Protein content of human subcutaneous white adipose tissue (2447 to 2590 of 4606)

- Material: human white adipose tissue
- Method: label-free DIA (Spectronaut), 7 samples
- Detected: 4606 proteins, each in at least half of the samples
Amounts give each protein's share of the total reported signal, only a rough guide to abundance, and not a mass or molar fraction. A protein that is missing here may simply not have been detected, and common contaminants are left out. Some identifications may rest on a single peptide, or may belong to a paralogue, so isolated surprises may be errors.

2447. NT5DC1 – 5'-nucleotidase domain-containing protein 1 | 31 ppm
2448. MRE11 – Double-strand break repair protein MRE11 | 31 ppm
2449. AOX1 – Aldehyde oxidase | 31 ppm
2450. IGLV3-19 – Immunoglobulin lambda variable 3-19 | 31 ppm
2451. RAC3 – Ras-related C3 botulinum toxin substrate 3 | 31 ppm
2452. EIF5B – Eukaryotic translation initiation factor 5B | 31 ppm
2453. CLC – Galectin-10 | 31 ppm
2454. ABCD2 – ATP-binding cassette sub-family D member 2 | 31 ppm
2455. CDKN2C – Cyclin-dependent kinase 4 inhibitor C | 31 ppm
2456. OLFML3 – Olfactomedin-like protein 3 | 31 ppm
2457. ACTL6A – Actin-like protein 6A | 31 ppm
2458. OAS3 – 2'-5'-oligoadenylate synthase 3 | 31 ppm
2459. PCYT1A – Choline-phosphate cytidylyltransferase A | 31 ppm
2460. GATD1 – Glutamine amidotransferase-like class 1 domain-containing protein 1 | 31 ppm
2461. FAM120A – Constitutive coactivator of PPAR-gamma-like protein 1 | 31 ppm
2462. EMC10 – ER membrane protein complex subunit 10 | 30 ppm
2463. FNTA – Protein farnesyltransferase/geranylgeranyltransferase type-1 subunit alpha | 30 ppm
2464. FYCO1 – FYVE and coiled-coil domain-containing protein 1 | 30 ppm
2465. AAK1 – AP2-associated protein kinase 1 | 30 ppm
2466. CFAP298 – Cilia- and flagella-associated protein 298 | 30 ppm
2467. CUL1 – Cullin-1 | 30 ppm
2468. CMC4 – Cx9C motif-containing protein 4 | 30 ppm
2469. CPNE2 – Copine-2 | 30 ppm
2470. PRKCA – Protein kinase C alpha type | 30 ppm
2471. MYO5A – Unconventional myosin-Va | 30 ppm
2472. COQ7 – NADPH-dependent 3-demethoxyubiquinone 3-hydroxylase, mitochondrial | 30 ppm
2473. CREG1 – Protein CREG1 | 30 ppm
2474. DOCK2 – Dedicator of cytokinesis protein 2 | 30 ppm
2475. SLC1A3 – Excitatory amino acid transporter 1 | 30 ppm
2476. SLC66A2 – Solute carrier family 66 member 2 | 30 ppm
2477. MTA2 – Metastasis-associated protein MTA2 | 30 ppm
2478. CD47 – Leukocyte surface antigen CD47 | 30 ppm
2479. LAMTOR2 – Ragulator complex protein LAMTOR2 | 30 ppm
2480. COPZ2 – Coatomer subunit zeta-2 | 30 ppm
2481. SEPTIN6 – Septin-6 | 30 ppm
2482. NDUFB2 – NADH dehydrogenase [ubiquinone] 1 beta subcomplex subunit 2, mitochondrial | 30 ppm
2483. NUCB2 – Nucleobindin-2 | 30 ppm
2484. CNPY2 – Protein canopy homolog 2 | 30 ppm
2485. IGF2R – Cation-independent mannose-6-phosphate receptor | 30 ppm
2486. PCK1 – Phosphoenolpyruvate carboxykinase, cytosolic [GTP] | 30 ppm
2487. CASP1 – Caspase-1 | 30 ppm
2488. DCAKD – Dephospho-CoA kinase domain-containing protein | 30 ppm
2489. RBM3 – RNA-binding protein 3 | 30 ppm
2490. UNC45A – Protein unc-45 homolog A | 30 ppm
2491. TGFB1I1 – Transforming growth factor beta-1-induced transcript 1 protein | 30 ppm
2492. GCA – Grancalcin | 30 ppm
2493. HTRA2 – Serine protease HTRA2, mitochondrial | 30 ppm
2494. NUP155 – Nuclear pore complex protein Nup155 | 30 ppm
2495. FHIT – Bis(5'-adenosyl)-triphosphatase | 30 ppm
2496. MTAP – S-methyl-5'-thioadenosine phosphorylase | 30 ppm
2497. FKBP5 – Peptidyl-prolyl cis-trans isomerase FKBP5 | 30 ppm
2498. PXN – Paxillin | 30 ppm
2499. PLCB3 – 1-phosphatidylinositol 4,5-bisphosphate phosphodiesterase beta-3 | 30 ppm
2500. CLYBL – Citramalyl-CoA lyase, mitochondrial | 30 ppm
2501. ARMCX1 – Armadillo repeat-containing X-linked protein 1 | 30 ppm
2502. FDXR – NADPH:adrenodoxin oxidoreductase, mitochondrial | 30 ppm
2503. BAG3 – BAG family molecular chaperone regulator 3 | 30 ppm
2504. SYVN1 – E3 ubiquitin-protein ligase synoviolin | 30 ppm
2505. LACTB – Serine beta-lactamase-like protein LACTB, mitochondrial | 30 ppm
2506. BNIP3L – BCL2/adenovirus E1B 19 kDa protein-interacting protein 3-like | 30 ppm
2507. COX6A1 – Cytochrome c oxidase subunit 6A1, mitochondrial | 30 ppm
2508. SKIC3 – Superkiller complex protein 3 | 30 ppm
2509. CLEC3B – Tetranectin | 30 ppm
2510. BAG2 – BAG family molecular chaperone regulator 2 | 30 ppm
2511. MYL4 – Myosin light chain 4 | 30 ppm
2512. TWF1 – Twinfilin-1 | 30 ppm
2513. GLRX – Glutaredoxin-1 | 30 ppm
2514. TBL2 – Transducin beta-like protein 2 | 29 ppm
2515. CD163 – Scavenger receptor cysteine-rich type 1 protein M130 | 29 ppm
2516. F5 – Coagulation factor V | 29 ppm
2517. RPL36A – Large ribosomal subunit protein eL42 | 29 ppm
2518. RTCB – RNA-splicing ligase RtcB homolog | 29 ppm
2519. COL11A1 – Collagen alpha-1(XI) chain | 29 ppm
2520. TICAM2/TMED7 – TIR domain-containing adapter molecule 2 | 29 ppm
2521. PFN2 – Profilin-2 | 29 ppm
2522. SP100 – Nuclear autoantigen Sp-100 | 29 ppm
2523. GNAZ – Guanine nucleotide-binding protein G(z) subunit alpha | 29 ppm
2524. NCK1 – SH2/SH3 adapter protein NCK1 | 29 ppm
2525. SEPTIN4 – Septin-4 | 29 ppm
2526. CEMIP2 – Cell surface hyaluronidase CEMIP2 | 29 ppm
2527. MMP9 – Matrix metalloproteinase-9 | 29 ppm
2528. STAT6 – Signal transducer and activator of transcription 6 | 29 ppm
2529. LUZP1 – Leucine zipper protein 1 | 29 ppm
2530. MEGF9 – Multiple epidermal growth factor-like domains protein 9 | 29 ppm
2531. BTF3 – Transcription factor BTF3 | 29 ppm
2532. MRPL37 – Large ribosomal subunit protein mL37 | 29 ppm
2533. ANGPTL8 – Angiopoietin-like protein 8 | 29 ppm
2534. PPCDC – Phosphopantothenoylcysteine decarboxylase | 29 ppm
2535. ASPN – Asporin | 29 ppm
2536. NPR2 – Atrial natriuretic peptide receptor 2 | 29 ppm
2537. SEC24A – Protein transport protein Sec24A | 29 ppm
2538. NFS1 – Cysteine desulfurase | 29 ppm
2539. DIAPH1 – Protein diaphanous homolog 1 | 29 ppm
2540. RPA3 – Replication protein A 14 kDa subunit | 29 ppm
2541. COL6A6 – Collagen alpha-6(VI) chain | 29 ppm
2542. RAB12 – Ras-related protein Rab-12 | 29 ppm
2543. PABPC4 – Polyadenylate-binding protein 4 | 29 ppm
2544. SLFN5 – Schlafen family member 5 | 29 ppm
2545. SH3D19 – SH3 domain-containing protein 19 | 29 ppm
2546. CC2D1A – Coiled-coil and C2 domain-containing protein 1A | 29 ppm
2547. MNDA – Myeloid cell nuclear differentiation antigen | 29 ppm
2548. ATP6V1A – V-type proton ATPase catalytic subunit A | 29 ppm
2549. SPRYD4 – SPRY domain-containing protein 4 | 29 ppm
2550. GCSH – Glycine cleavage system H protein, mitochondrial | 29 ppm
2551. PLSCR1 – Phospholipid scramblase 1 | 29 ppm
2552. MOB1B – MOB kinase activator 1B | 29 ppm
2553. DIABLO – Diablo IAP-binding mitochondrial protein | 29 ppm
2554. SARS2 – Serine--tRNA ligase, mitochondrial | 29 ppm
2555. FN3KRP – Ketosamine-3-kinase | 29 ppm
2556. SSRP1 – FACT complex subunit SSRP1 | 29 ppm
2557. CD74 – HLA class II histocompatibility antigen gamma chain | 29 ppm
2558. ARHGEF2 – Rho guanine nucleotide exchange factor 2 | 29 ppm
2559. ARGLU1 – Arginine and glutamate-rich protein 1 | 29 ppm
2560. HSD11B1 – 11-beta-hydroxysteroid dehydrogenase 1 | 29 ppm
2561. CHD4 – Isoform of Q14839, DNA helicase | 29 ppm
2562. GOLGA3 – Golgin subfamily A member 3 | 29 ppm
2563. POLDIP2 – Polymerase delta-interacting protein 2 | 29 ppm
2564. MVD – Diphosphomevalonate decarboxylase | 29 ppm
2565. TUBGCP3 – Gamma-tubulin complex component 3 | 28 ppm
2566. HSPH1 – Heat shock protein 105 kDa | 28 ppm
2567. TBC1D5 – TBC1 domain family member 5 | 28 ppm
2568. TRADD – Tumor necrosis factor receptor type 1-associated DEATH domain protein | 28 ppm
2569. SRP14 – Signal recognition particle 14 kDa protein | 28 ppm
2570. RPL37A – Large ribosomal subunit protein eL43 | 28 ppm
2571. NOMO2 – BOS complex subunit NOMO2 | 28 ppm
2572. RANGAP1 – Ran GTPase-activating protein 1 | 28 ppm
2573. EIF2AK2 – Interferon-induced, double-stranded RNA-activated protein kinase | 28 ppm
2574. PTPN12 – Tyrosine-protein phosphatase non-receptor type 12 | 28 ppm
2575. SNX17 – Sorting nexin-17 | 28 ppm
2576. PURB – Transcriptional regulator protein Pur-beta | 28 ppm
2577. SCRIB – Protein scribble homolog | 28 ppm
2578. CUL5 – Cullin-5 | 28 ppm
2579. ASPA – Aspartoacylase | 28 ppm
2580. C8orf82 – UPF0598 protein C8orf82 | 28 ppm
2581. PEX19 – Peroxisomal biogenesis factor 19 | 28 ppm
2582. CPSF6 – Cleavage and polyadenylation specificity factor subunit 6 | 28 ppm
2583. CD82 – CD82 antigen | 28 ppm
2584. C2CD2 – C2 domain-containing protein 2 | 28 ppm
2585. NDUFV3 – NADH dehydrogenase [ubiquinone] flavoprotein 3, mitochondrial | 28 ppm
2586. NPC2 – NPC intracellular cholesterol transporter 2 | 28 ppm
2587. COQ5 – 2-methoxy-6-polyprenyl-1,4-benzoquinol methylase, mitochondrial | 28 ppm
2588. STAB1 – Stabilin-1 | 28 ppm
2589. FMNL2 – Formin-like protein 2 | 28 ppm
2590. TJP2 – Tight junction protein 2 | 28 ppm